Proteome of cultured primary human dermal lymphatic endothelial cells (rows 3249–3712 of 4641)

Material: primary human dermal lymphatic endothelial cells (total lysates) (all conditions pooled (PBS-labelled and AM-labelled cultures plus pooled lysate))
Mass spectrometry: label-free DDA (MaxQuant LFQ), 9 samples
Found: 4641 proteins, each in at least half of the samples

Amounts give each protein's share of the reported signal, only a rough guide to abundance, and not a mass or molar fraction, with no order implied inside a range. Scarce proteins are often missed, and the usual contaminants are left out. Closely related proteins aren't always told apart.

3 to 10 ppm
gene_name	accession	protein
AAAS	Q9NRG9	Aladin
AAMP	Q13685	Angio-associated migratory cell protein
AATF	Q9NY61	Protein AATF
ABCB10	Q9NRK6	ATP-binding cassette sub-family B member 10, mitochondrial
ABHD11	Q8NFV4	sn-1-specific diacylglycerol lipase ABHD11
ABHD12	Q8N2K0	Lysophosphatidylserine lipase ABHD12
ABI2	Q9NYB9	Abl interactor 2
ABI3BP	Q7Z7G0	Target of Nesh-SH3
ACADSB	P45954	Short/branched chain specific acyl-CoA dehydrogenase, mitochondrial
AGPAT3	Q9NRZ7	1-acyl-sn-glycerol-3-phosphate acyltransferase gamma
AKAP9	Q99996	A-kinase anchor protein 9
AKT1S1	Q96B36	Proline-rich AKT1 substrate 1
AKT3	Q9Y243	RAC-gamma serine/threonine-protein kinase
ALDH1A3	P47895	Retinaldehyde dehydrogenase 3
ANKRD50	Q9ULJ7	Ankyrin repeat domain-containing protein 50
ANTXR2	P58335	Anthrax toxin receptor 2
AP1G2	O75843	AP-1 complex subunit gamma-like 2
APAF1	O14727	Apoptotic protease-activating factor 1
APIP	Q96GX9	Methylthioribulose-1-phosphate dehydratase
APOOL	Q6UXV4	MICOS complex subunit MIC27
ARAP1	Q96P48	Arf-GAP with Rho-GAP domain, ANK repeat and PH domain-containing protein 1
ARG1	P05089	Arginase-1
ARHGAP24	Q8N264	Rho GTPase-activating protein 24
ARID1A	O14497	AT-rich interactive domain-containing protein 1A
ARL2BP	Q9Y2Y0	ADP-ribosylation factor-like protein 2-binding protein
ARMC1	Q9NVT9	Armadillo repeat-containing protein 1
ARMC10	Q8N2F6	Armadillo repeat-containing protein 10
ARSB	P15848	Arylsulfatase B
ASH2L	Q9UBL3	Set1/Ash2 histone methyltransferase complex subunit ASH2
ASNS	P08243	Asparagine synthetase [glutamine-hydrolyzing]
ATAD1	Q8NBU5	Outer mitochondrial transmembrane helix translocase
ATP6V0A1	Q93050	V-type proton ATPase 116 kDa subunit a 1
ATPAF2	Q8N5M1	ATP synthase mitochondrial F1 complex assembly factor 2
ATXN3	P54252	Ataxin-3
AXL	P30530	Tyrosine-protein kinase receptor UFO
B4GALT1	P15291	Beta-1,4-galactosyltransferase 1
BAD	Q92934	Bcl2-associated agonist of cell death
BAG2	O95816	BAG family molecular chaperone regulator 2
BCAS2	O75934	Pre-mRNA-splicing factor SPF27
BCKDHA	P12694	2-oxoisovalerate dehydrogenase subunit alpha, mitochondrial
BDH2	Q9BUT1	Dehydrogenase/reductase SDR family member 6
BIN3	Q9NQY0	Bridging integrator 3
BMPR2	Q13873	Bone morphogenetic protein receptor type-2
BOD1L1	Q8NFC6	Biorientation of chromosomes in cell division protein 1-like 1
BPHL	Q86WA6	Serine hydrolase BPHL
BRD4	O60885	Bromodomain-containing protein 4
BST1	Q10588	ADP-ribosyl cyclase/cyclic ADP-ribose hydrolase 2
BUD31	P41223	Protein BUD31 homolog
CA2	P00918	Carbonic anhydrase 2
CALCOCO1	Q9P1Z2	Calcium-binding and coiled-coil domain-containing protein 1
CALCRL	Q16602	Calcitonin gene-related peptide type 1 receptor
CAMK1	Q14012	Calcium/calmodulin-dependent protein kinase type 1
CASP1	P29466	Caspase-1
CCNYL1	Q8N7R7	Cyclin-Y-like protein 1
CDC23	Q9UJX2	Cell division cycle protein 23 homolog
CDC27	P30260	Cell division cycle protein 27 homolog
CDKN1A	P38936	Cyclin-dependent kinase inhibitor 1
CDKN2AIP	Q9NXV6	CDKN2A-interacting protein
CELF1	Q92879	CUGBP Elav-like family member 1
CEPT1	Q9Y6K0	Choline/ethanolaminephosphotransferase 1
CFDP1	Q9UEE9	Craniofacial development protein 1
CHAMP1	Q96JM3	Chromosome alignment-maintaining phosphoprotein 1
CHD2	O14647	Chromodomain-helicase-DNA-binding protein 2
CISD1	Q9NZ45	CDGSH iron-sulfur domain-containing protein 1
CISD2	Q8N5K1	CDGSH iron-sulfur domain-containing protein 2
CLCC1	Q96S66	Chloride channel CLIC-like protein 1
CLN6	Q9NWW5	Ceroid-lipofuscinosis neuronal protein 6
CNOT2	Q9NZN8	CCR4-NOT transcription complex subunit 2
CNOT9	Q92600	CCR4-NOT transcription complex subunit 9
COG1	Q8WTW3	Conserved oligomeric Golgi complex subunit 1
COL8A1	P27658	Collagen alpha-1(VIII) chain
COMMD2	Q86X83	COMM domain-containing protein 2
COMMD7	Q86VX2	COMM domain-containing protein 7
CORO1A	P31146	Coronin-1A
CRELD1	Q96HD1	Protein disulfide isomerase CRELD1
CRELD2	Q6UXH1	Protein disulfide isomerase CRELD2
CRIM1	Q9NZV1	Cysteine-rich motor neuron 1 protein
CRLF3	Q8IUI8	Cytokine receptor-like factor 3
CRNKL1	Q9BZJ0	Crooked neck-like protein 1
CRYAB	P02511	Alpha-crystallin B chain
CSNK1D/CSNK1E	P48730	Casein kinase I isoform delta
CSTF1	Q05048	Cleavage stimulation factor subunit 1
CSTF2	P33240	Cleavage stimulation factor subunit 2
CTR9	Q6PD62	RNA polymerase-associated protein CTR9 homolog
CTSC	P53634	Dipeptidyl peptidase 1
CWC15	Q9P013	Spliceosome-associated protein CWC15 homolog
CWC27	Q6UX04	Spliceosome-associated protein CWC27 homolog
CWF19L1	Q69YN2	CWF19-like protein 1
CXorf38	Q8TB03	Uncharacterized protein CXorf38
DBT	P11182	Lipoamide acyltransferase component of branched-chain alpha-keto acid dehydrogenase complex, mitochondrial
DCAF7	P61962	DDB1- and CUL4-associated factor 7
DCAF8	Q5TAQ9	DDB1- and CUL4-associated factor 8
DCTN5	Q9BTE1	Dynactin subunit 5
DDX20	Q9UHI6	Probable ATP-dependent RNA helicase DDX20
DDX54	Q8TDD1	ATP-dependent RNA helicase DDX54
DDX56	Q9NY93	Probable ATP-dependent RNA helicase DDX56
DENND10P1/DENND10	Q6NSW5	Putative DENN domain-containing protein 10 B
DENND4C	Q5VZ89	DENN domain-containing protein 4C
DIMT1	Q9UNQ2	Dimethyladenosine transferase
DLC1	Q96QB1	Rho GTPase-activating protein 7
DNAH2	Q9P225	Dynein axonemal heavy chain 2
DNASE1L1	P49184	Deoxyribonuclease-1-like 1
DPF2	Q92785	Zinc finger protein ubi-d4
DPH5	Q9H2P9	Diphthine methyl ester synthase
DPYSL4	O14531	Dihydropyrimidinase-related protein 4
DTX3L	Q8TDB6	E3 ubiquitin-protein ligase DTX3L
EEF2K	O00418	Eukaryotic elongation factor 2 kinase
EIF2AK4	Q9P2K8	eIF-2-alpha kinase GCN2
ELOA	Q14241	Elongin-A
ELP3	Q9H9T3	Elongator complex protein 3
EMC10	Q5UCC4	ER membrane protein complex subunit 10
EMC4	Q5J8M3	ER membrane protein complex subunit 4
EOGT	Q5NDL2	EGF domain-specific O-linked N-acetylglucosamine transferase
EPB41	P11171	Protein 4.1
EPHB2	P29323	Ephrin type-B receptor 2
EPN2	O95208	Epsin-2
ERAL1	O75616	GTPase Era, mitochondrial
ERGIC3	Q9Y282	Endoplasmic reticulum-Golgi intermediate compartment protein 3
ERLEC1	Q96DZ1	Endoplasmic reticulum lectin 1
ETFDH	Q16134	Electron transfer flavoprotein-ubiquinone oxidoreductase, mitochondrial
EXOC6B	Q9Y2D4	Exocyst complex component 6B
EXOSC3	Q9NQT5	Exosome complex component RRP40
EXOSC9	Q06265	Exosome complex component RRP45
EXT2	Q93063	Exostosin-2
FADD	Q13158	FAS-associated death domain protein
FAM171A1	Q5VUB5	Protein FAM171A1
FAM91A1	Q658Y4	Protein FAM91A1
FAR2	Q96K12	Fatty acyl-CoA reductase 2
FCGRT	P55899	IgG receptor FcRn large subunit p51
FLAD1	Q8NFF5	FAD synthase
FLYWCH2	Q96CP2	FLYWCH family member 2
FMR1	A8MQB8	Fragile X messenger ribonucleoprotein 1
FOXK1	P85037	Forkhead box protein K1
FOXO1	Q12778	Forkhead box protein O1
FRMD4A	Q9P2Q2	FERM domain-containing protein 4A
FTSJ1	Q9UET6	tRNA (cytidine(32)/guanosine(34)-2'-O)-methyltransferase
FYCO1	Q9BQS8	FYVE and coiled-coil domain-containing protein 1
FYN	P06241	Tyrosine-protein kinase Fyn
GABARAP	O95166	Gamma-aminobutyric acid receptor-associated protein
GABARAPL2	P60520	Gamma-aminobutyric acid receptor-associated protein-like 2
GALNS	P34059	N-acetylgalactosamine-6-sulfatase
GALNT10	Q86SR1	Polypeptide N-acetylgalactosaminyltransferase 10
GALT	P07902	Galactose-1-phosphate uridylyltransferase
GAR1	Q9NY12	H/ACA ribonucleoprotein complex subunit 1
GARRE1	O15063	Granule associated Rac and RHOG effector protein 1
GATAD2B	Q8WXI9	Transcriptional repressor p66-beta
GBA2	Q9HCG7	Non-lysosomal glucosylceramidase
GCC2	Q8IWJ2	GRIP and coiled-coil domain-containing protein 2
GGA1	Q9UJY5	ADP-ribosylation factor-binding protein GGA1
GGT5	P36269	Glutathione hydrolase 5 proenzyme
GMDS	O60547	GDP-mannose 4,6 dehydratase
GNA14	O95837	Guanine nucleotide-binding protein subunit alpha-14
GNG5	P63218	Guanine nucleotide-binding protein G(I)/G(S)/G(O) subunit gamma-5
GOLM1	Q8NBJ4	Golgi membrane protein 1
GOLT1B	Q9Y3E0	Vesicle transport protein GOT1B
GPAA1	O43292	GPI-anchor transamidase component GPAA1
GPX7	Q96SL4	Glutathione peroxidase 7
GRK2	P25098	Beta-adrenergic receptor kinase 1
HDAC6	Q9UBN7	Protein deacetylase HDAC6
HDAC7	Q8WUI4	Histone deacetylase 7
HDDC3	Q8N4P3	Guanosine-3',5'-bis(diphosphate) 3'-pyrophosphohydrolase MESH1
HEXIM1	O94992	Protein HEXIM1
HMBS	P08397	Porphobilinogen deaminase
HMGA2	P52926	High mobility group protein HMGI-C
HSP90AA4P	Q58FG1	Putative heat shock protein HSP 90-alpha A4
HSPA12B	Q96MM6	Heat shock 70 kDa protein 12B
HTRA2	O43464	Serine protease HTRA2, mitochondrial
IMPACT	Q9P2X3	Protein IMPACT
INPP5F	Q9Y2H2	Phosphatidylinositide phosphatase SAC2
INTS3	Q68E01	Integrator complex subunit 3
ITCH	Q96J02	E3 ubiquitin-protein ligase Itchy homolog
ITM2B	Q9Y287	Integral membrane protein 2B
JMJD6	Q6NYC1	Bifunctional arginine demethylase and lysyl-hydroxylase JMJD6
KDM1A	O60341	Lysine-specific histone demethylase 1A
KDR	P35968	Vascular endothelial growth factor receptor 2
KHDRBS3	O75525	KH domain-containing, RNA-binding, signal transduction-associated protein 3
KLC2	Q9H0B6	Kinesin light chain 2
KRAS	P01116	GTPase KRas
L3HYPDH	Q96EM0	Trans-3-hydroxy-L-proline dehydratase
LACTB2	Q53H82	Endoribonuclease LACTB2
LARS2	Q15031	Leucine--tRNA ligase, mitochondrial
LCLAT1	Q6UWP7	Lysocardiolipin acyltransferase 1
LEO1	Q8WVC0	RNA polymerase-associated protein LEO1
LIG3	P49916	DNA ligase 3
LIMD2	Q9BT23	LIM domain-containing protein 2
LIPA	P38571	Lysosomal acid lipase/cholesteryl ester hydrolase
LIPG	Q9Y5X9	Endothelial lipase
LIX1L	Q8IVB5	LIX1-like protein
LLPH	Q9BRT6	Protein LLP homolog
LMCD1	Q9NZU5	LIM and cysteine-rich domains protein 1
LOXL2	Q9Y4K0	Lysyl oxidase homolog 2
LPCAT1	Q8NF37	Lysophosphatidylcholine acyltransferase 1
LPXN	O60711	Leupaxin
LSM3	P62310	U6 snRNA-associated Sm-like protein LSm3
LTN1	O94822	E3 ubiquitin-protein ligase listerin
LUC7L	Q9NQ29	Putative RNA-binding protein Luc7-like 1
LY75	O60449	Lymphocyte antigen 75
LYPLAL1	Q5VWZ2	Lysophospholipase-like protein 1
MAGED1	Q9Y5V3	Melanoma-associated antigen D1
MAP2K4	P45985	Dual specificity mitogen-activated protein kinase kinase 4
MAP3K11	Q16584	Mitogen-activated protein kinase kinase kinase 11
MAPKAPK2	P49137	MAP kinase-activated protein kinase 2
MARK2	Q7KZI7	Serine/threonine-protein kinase MARK2
MARS2	Q96GW9	Methionine--tRNA ligase, mitochondrial
MBD3	O95983	Methyl-CpG-binding domain protein 3
MED15	Q96RN5	Mediator of RNA polymerase II transcription subunit 15
MGAT2	Q10469	Alpha-1,6-mannosyl-glycoprotein 2-beta-N-acetylglucosaminyltransferase
MGST1	P10620	Microsomal glutathione S-transferase 1
MICAL2	O94851	[F-actin]-monooxygenase MICAL2
MICU1	Q9BPX6	Calcium uptake protein 1, mitochondrial
MICU2	Q8IYU8	Calcium uptake protein 2, mitochondrial
MINPP1	Q9UNW1	Multiple inositol polyphosphate phosphatase 1
MIPEP	Q99797	Mitochondrial intermediate peptidase
MKI67	P46013	Proliferation marker protein Ki-67
MNAT1	H0YJ92	MNAT1 component of CDK activating kinase
MOB2	Q70IA6	MOB kinase activator 2
MORF4L1	Q9UBU8	Mortality factor 4-like protein 1
MPHOSPH6	Q99547	M-phase phosphoprotein 6
MRC2	Q9UBG0	C-type mannose receptor 2
MRPL20	Q9BYC9	Large ribosomal subunit protein bL20m
MRPL23	Q16540	Large ribosomal subunit protein uL23m
MRPL32	Q9BYC8	Large ribosomal subunit protein bL32m
MRPL34	Q9BQ48	Large ribosomal subunit protein bL34m
MRPL40	Q9NQ50	Large ribosomal subunit protein mL40
MRPL42	Q9Y6G3	Large ribosomal subunit protein mL42
MRPL48	Q96GC5	Large ribosomal subunit protein mL48
MRPS11	P82912	Small ribosomal subunit protein uS11m
MRPS17	Q9Y2R5	Small ribosomal subunit protein uS17m
MRPS25	P82663	Small ribosomal subunit protein mS25
MSMO1	Q15800	Methylsterol monooxygenase 1
MSRB3	Q8IXL7	Methionine-R-sulfoxide reductase B3
MT-CO1	P00395	Cytochrome c oxidase subunit 1
MT-ND1	P03886	NADH-ubiquinone oxidoreductase chain 1
MT-ND4	P03905	NADH-ubiquinone oxidoreductase chain 4
MTA1	Q13330	Metastasis-associated protein MTA1
MTG1	Q9BT17	Mitochondrial ribosome-associated GTPase 1
MTMR12	Q9C0I1	Myotubularin-related protein 12
MTMR2	Q13614	Phosphatidylinositol-3,5-bisphosphate 3-phosphatase MTMR2
MTPAP	Q9NVV4	Poly(A) RNA polymerase, mitochondrial
MTR	Q99707	Methionine synthase
MX1	P20591	Interferon-induced GTP-binding protein Mx1
MYADM	Q96S97	Myeloid-associated differentiation marker
MYEF2	Q9P2K5	Myelin expression factor 2
MYL1/MYL3	P05976	Myosin light chain 1/3, skeletal muscle isoform
MYL6B	P14649	Myosin light chain 6B
MYLK	Q15746	Myosin light chain kinase, smooth muscle
NACC1	Q96RE7	Nucleus accumbens-associated protein 1
NAT1	P18440	Arylamine N-acetyltransferase 1
NAV1	Q8NEY1	Neuron navigator 1
NBEAL2	Q6ZNJ1	Neurobeachin-like protein 2
NBN	O60934	Nibrin
NCBP3	Q53F19	Nuclear cap-binding protein subunit 3
NDUFA11	Q86Y39	NADH dehydrogenase [ubiquinone] 1 alpha subcomplex subunit 11
NDUFA7	O95182	NADH dehydrogenase [ubiquinone] 1 alpha subcomplex subunit 7
NDUFB11	Q9NX14	NADH dehydrogenase [ubiquinone] 1 beta subcomplex subunit 11, mitochondrial
NECAP1	Q8NC96	Adaptin ear-binding coat-associated protein 1
NEDD1	Q8NHV4	Protein NEDD1
NEDD4L	Q96PU5	E3 ubiquitin-protein ligase NEDD4-like
NEU1	Q99519	Sialidase-1
NHERF1	O14745	Na(+)/H(+) exchange regulatory cofactor NHE-RF1
NHP2	Q9NX24	H/ACA ribonucleoprotein complex subunit 2
NHSL1	Q5SYE7	NHS-like protein 1
NHSL2	Q5HYW2	NHS-like protein 2
NIF3L1	Q9GZT8	NIF3-like protein 1
NIP7	Q9Y221	60S ribosome subunit biogenesis protein NIP7 homolog
NKTR	P30414	NK-tumor recognition protein
NLE1	Q9NVX2	Notchless protein homolog 1
NOMO1	Q15155	BOS complex subunit NOMO1
NOP16	Q9Y3C1	Nucleolar protein 16
NPEPL1	Q8NDH3	Probable aminopeptidase NPEPL1
NPM3	O75607	Nucleoplasmin-3
NT5C	Q8TCD5	5'(3')-deoxyribonucleotidase, cytosolic type
NT5DC1	Q5TFE4	5'-nucleotidase domain-containing protein 1
NTMT1	Q9BV86	N-terminal Xaa-Pro-Lys N-methyltransferase 1
NTPCR	Q9BSD7	Cancer-related nucleoside-triphosphatase
NUMBL	Q9Y6R0	Numb-like protein
NUP37	Q8NFH4	Nucleoporin Nup37
OTUD6B	Q8N6M0	Deubiquitinase OTUD6B
OTULIN	Q96BN8	Ubiquitin thioesterase otulin
PAAF1	Q9BRP4	Proteasomal ATPase-associated factor 1
PACSIN1	Q9BY11	Protein kinase C and casein kinase substrate in neurons protein 1
PARN	O95453	Poly(A)-specific ribonuclease PARN
PATL1	Q86TB9	Protein PAT1 homolog 1
PCCA	P05165	Propionyl-CoA carboxylase alpha chain, mitochondrial
PDCL	Q13371	Phosducin-like protein
PDPK1/PDPK2P	O15530	3-phosphoinositide-dependent protein kinase 1
PFDN1	O60925	Prefoldin subunit 1
PGM5	Q15124	Phosphoglucomutase-like protein 5
PHACTR4	Q8IZ21	Phosphatase and actin regulator 4
PHF10	Q8WUB8	PHD finger protein 10
PHF6	Q8IWS0	PHD finger protein 6
PIGK	Q92643	GPI-anchor transamidase
PIK3R1	P27986	Phosphatidylinositol 3-kinase regulatory subunit alpha
PIKFYVE	Q9Y2I7	1-phosphatidylinositol 3-phosphate 5-kinase
PIP4K2C	Q8TBX8	Phosphatidylinositol 5-phosphate 4-kinase type-2 gamma
PIP5K1C	O60331	Phosphatidylinositol 4-phosphate 5-kinase type-1 gamma
PLA2G4A	P47712	Cytosolic phospholipase A2
PLD2	O14939	Phospholipase D2
PLGRKT	Q9HBL7	Plasminogen receptor (KT)
PMS2	P54278	Mismatch repair endonuclease PMS2
POFUT2	Q9Y2G5	GDP-fucose protein O-fucosyltransferase 2
POGLUT2	Q6UW63	Protein O-glucosyltransferase 2
POGZ	Q7Z3K3	Pogo transposable element with ZNF domain
POLE3	Q9NRF9	DNA polymerase epsilon subunit 3
PPIP5K2	O43314	Inositol hexakisphosphate and diphosphoinositol-pentakisphosphate kinase 2
PPP1R11	O60927	E3 ubiquitin-protein ligase PPP1R11
PPP2R5A	Q15172	Serine/threonine-protein phosphatase 2A 56 kDa regulatory subunit alpha isoform
PPP2R5C	Q13362	Serine/threonine-protein phosphatase 2A 56 kDa regulatory subunit gamma isoform
PPP3R1	P63098	Calcineurin subunit B type 1
PPP4R2	Q9NY27	Serine/threonine-protein phosphatase 4 regulatory subunit 2
PRKAB1	Q9Y478	5'-AMP-activated protein kinase subunit beta-1
PRKACB	P22694	cAMP-dependent protein kinase catalytic subunit beta
PRKCH	P24723	Protein kinase C eta type
PSMG1	O95456	Proteasome assembly chaperone 1
PSMG2	Q969U7	Proteasome assembly chaperone 2
PSMG3	Q9BT73	Proteasome assembly chaperone 3
PTDSS1	P48651	Phosphatidylserine synthase 1
PTP4A2/PTP4A1	Q12974	Protein tyrosine phosphatase type IVA 2
PTPRF	P10586	Receptor-type tyrosine-protein phosphatase F
PUM2	Q8TB72	Pumilio homolog 2
PWP2	Q15269	Periodic tryptophan protein 2 homolog
QSOX2	Q6ZRP7	Sulfhydryl oxidase 2
RAB43	Q86YS6	Ras-related protein Rab-43
RAB4A	P20338	Ras-related protein Rab-4A
RAB4B	P61018	Ras-related protein Rab-4B
RAB9A	P51151	Ras-related protein Rab-9A
RABAC1	Q9UI14	Prenylated Rab acceptor protein 1
RABGEF1	Q9UJ41	Rab5 GDP/GTP exchange factor
RABGGTB	P53611	Geranylgeranyl transferase type-2 subunit beta
RARS2	Q5T160	Probable arginine--tRNA ligase, mitochondrial
RASA3	Q14644	Ras GTPase-activating protein 3
RBBP6	Q7Z6E9	E3 ubiquitin-protein ligase RBBP6
RBM12B	Q8IXT5	RNA-binding protein 12B
RBM22	Q9NW64	Pre-mRNA-splicing factor RBM22
RDH14	Q9HBH5	Retinol dehydrogenase 14
RETREG2	Q8NC44	Reticulophagy regulator 2
RFC2	P35250	Replication factor C subunit 2
RFC5	P40937	Replication factor C subunit 5
RHOJ	Q9H4E5	Rho-related GTP-binding protein RhoJ
RIN2	Q8WYP3	Ras and Rab interactor 2
RNASET2	O00584	Ribonuclease T2
RNF126	Q9BV68	E3 ubiquitin-protein ligase RNF126
RNF14	Q9UBS8	E3 ubiquitin-protein ligase RNF14
RNF214	Q8ND24	RING finger protein 214
ROBO4	Q8WZ75	Roundabout homolog 4
RPF2	Q9H7B2	Ribosome production factor 2 homolog
RPRD2	Q5VT52	Regulation of nuclear pre-mRNA domain-containing protein 2
RTF2	Q9BY42	Replication termination factor 2
RWDD4	Q6NW29	RWD domain-containing protein 4
SAAL1	Q96ER3	Protein SAAL1
SAP30BP	Q9UHR5	SAP30-binding protein
SASH1	O94885	SAM and SH3 domain-containing protein 1
SCAF8	Q9UPN6	SR-related and CTD-associated factor 8
SCARF1	Q14162	Scavenger receptor class F member 1
SCFD2	Q8WU76	Sec1 family domain-containing protein 2
SCLY	Q96I15	Selenocysteine lyase
SCO1	O75880	Protein SCO1 homolog, mitochondrial
SDSL	Q96GA7	Serine dehydratase-like
SEC14L1	Q92503	SEC14-like protein 1
SELENON	Q9NZV5	Selenoprotein N
SELENOO	Q9BVL4	Protein adenylyltransferase SelO, mitochondrial
SELENOT	P62341	Thioredoxin reductase-like selenoprotein T
SESTD1	Q86VW0	SEC14 domain and spectrin repeat-containing protein 1
SGTB	Q96EQ0	Small glutamine-rich tetratricopeptide repeat-containing protein beta
SHPK	Q9UHJ6	Sedoheptulokinase
SIGMAR1	Q99720	Sigma non-opioid intracellular receptor 1
SIL1	Q9H173	Nucleotide exchange factor SIL1
SIN3A	Q96ST3	Paired amphipathic helix protein Sin3a
SLAIN2	Q9P270	SLAIN motif-containing protein 2
SLC12A7	Q9Y666	Solute carrier family 12 member 7
SLC12A9	Q9BXP2	Solute carrier family 12 member 9
SLC2A6	Q9UGQ3	Solute carrier family 2, facilitated glucose transporter member 6
SLC39A14	Q15043	Metal cation symporter ZIP14
SMAD1/SMAD5	Q15797	Mothers against decapentaplegic homolog 1
SMCHD1	A6NHR9	Structural maintenance of chromosomes flexible hinge domain-containing protein 1
SMDT1	Q9H4I9	Essential MCU regulator, mitochondrial
SMPD4	Q9NXE4	Sphingomyelin phosphodiesterase 4
SNRNP27	Q8WVK2	U4/U6.U5 small nuclear ribonucleoprotein 27 kDa protein
SNRNP40	Q96DI7	U5 small nuclear ribonucleoprotein 40 kDa protein
SNRPF	P62306	Small nuclear ribonucleoprotein F
SNX27	Q96L92	Sorting nexin-27
SNX7	Q9UNH6	Sorting nexin-7
SPATA20	Q8TB22	Spermatogenesis-associated protein 20
SPATS2	Q86XZ4	Spermatogenesis-associated serine-rich protein 2
SPRYD7	Q5W111	SPRY domain-containing protein 7
SRA1	Q9HD15	Steroid receptor RNA activator 1
SRGN	P10124	Serglycin
SRPK2	P78362	SRSF protein kinase 2
SSU72	Q9NP77	RNA polymerase II subunit A C-terminal domain phosphatase SSU72
STARD13	Q9Y3M8	StAR-related lipid transfer protein 13
STAU2	Q9NUL3	Double-stranded RNA-binding protein Staufen homolog 2
STRN3	Q13033	Striatin-3
STX16	O14662	Syntaxin-16
STX3	Q13277	Syntaxin-3
SYNJ1	O43426	Synaptojanin-1
SYNJ2BP	P57105	Synaptojanin-2-binding protein
TAF7	Q15545	Transcription initiation factor TFIID subunit 7
TAOK1	Q7L7X3	Serine/threonine-protein kinase TAO1
TAOK2	Q9UL54	Serine/threonine-protein kinase TAO2
TATDN1	Q6P1N9	Deoxyribonuclease TATDN1
TBC1D22A	Q8WUA7	TBC1 domain family member 22A
TBRG4	Q969Z0	FAST kinase domain-containing protein 4
TCEAL3/TCEAL5/TCEAL6	Q969E4	Transcription elongation factor A protein-like 3
TEX10	Q9NXF1	Testis-expressed protein 10
TFIP11	Q9UBB9	Tuftelin-interacting protein 11
TFPI	P10646	Tissue factor pathway inhibitor
THOC1	Q96FV9	THO complex subunit 1
THOC5	Q13769	THO complex subunit 5
THOC6	Q86W42	THO complex subunit 6
TIMM23/TIMM23B	O14925	Mitochondrial import inner membrane translocase subunit Tim23
TIMP1	P01033	Metalloproteinase inhibitor 1
TINAGL1	Q9GZM7	Tubulointerstitial nephritis antigen-like
TMBIM1	Q969X1	Protein lifeguard 3
TMEM41B	Q5BJD5	Transmembrane protein 41B
TMEM65	Q6PI78	Transmembrane protein 65
TNFAIP8L1	Q8WVP5	Tumor necrosis factor alpha-induced protein 8-like protein 1
TOR2A	Q5JU69	Torsin-2A
TP53RK	Q96S44	EKC/KEOPS complex subunit TP53RK
TRAF1	Q13077	TNF receptor-associated factor 1
TRAPPC10	P48553	Trafficking protein particle complex subunit 10
TRAPPC6B	Q86SZ2	Trafficking protein particle complex subunit 6B
TRIM3	O75382	Tripartite motif-containing protein 3
TRPM4	Q8TD43	Transient receptor potential cation channel subfamily M member 4
TSC22D2	O75157	TSC22 domain family protein 2
TSPAN14	Q8NG11	Tetraspanin-14
TTC38	Q5R3I4	Tetratricopeptide repeat protein 38
TTC4	O95801	Tetratricopeptide repeat protein 4
TXN2	Q99757	Thioredoxin, mitochondrial
TXNL4A	P83876	Thioredoxin-like protein 4A
TYMP	P19971	Thymidine phosphorylase
UBA7	P41226	Ubiquitin-like modifier-activating enzyme 7
UBE3A	Q05086	Ubiquitin-protein ligase E3A
UBP1	Q9NZI7	Upstream-binding protein 1
UBQLN4	Q9NRR5	Ubiquilin-4
UNC119B	A6NIH7	Protein unc-119 homolog B
USE1	Q9NZ43	Vesicle transport protein USE1
USP13	Q92995	Ubiquitin carboxyl-terminal hydrolase 13
USP48	Q86UV5	Ubiquitin carboxyl-terminal hydrolase 48
UTP20	O75691	Small subunit processome component 20 homolog
UTP6	Q9NYH9	U3 small nucleolar RNA-associated protein 6 homolog
UXS1	Q8NBZ7	UDP-glucuronic acid decarboxylase 1
VCAM1	P19320	Vascular cell adhesion protein 1
VPS26C	O14972	Vacuolar protein sorting-associated protein 26C
VPS36	Q86VN1	Vacuolar protein-sorting-associated protein 36
VPS37B	Q9H9H4	Vacuolar protein sorting-associated protein 37B
VPS39	Q96JC1	Vam6/Vps39-like protein
VPS8	Q8N3P4	Vacuolar protein sorting-associated protein 8 homolog
WASHC2A	Q641Q2	WASH complex subunit 2A
WDFY1	Q8IWB7	WD repeat and FYVE domain-containing protein 1
WDR3	Q9UNX4	WD repeat-containing protein 3
WDR33	Q9C0J8	pre-mRNA 3' end processing protein WDR33
WDR37	Q9Y2I8	WD repeat-containing protein 37
WDR4	P57081	tRNA (guanine-N(7)-)-methyltransferase non-catalytic subunit WDR4
WWTR1	Q9GZV5	WW domain-containing transcription regulator protein 1
XPNPEP3	Q9NQH7	Xaa-Pro aminopeptidase 3
YIPF5	Q969M3	Protein YIPF5
YY1	P25490	Transcriptional repressor protein YY1
ZC3H11A	O75152	Zinc finger CCCH domain-containing protein 11A
ZC3H14	Q6PJT7	Zinc finger CCCH domain-containing protein 14
ZC3H4	Q9UPT8	Zinc finger CCCH domain-containing protein 4
ZC3H7A	Q8IWR0	Zinc finger CCCH domain-containing protein 7A
ZCCHC8	Q6NZY4	Zinc finger CCHC domain-containing protein 8
ZNF598	Q86UK7	E3 ubiquitin-protein ligase ZNF598
ZNF860/ZKSCAN7	A6NHJ4	Zinc finger protein 860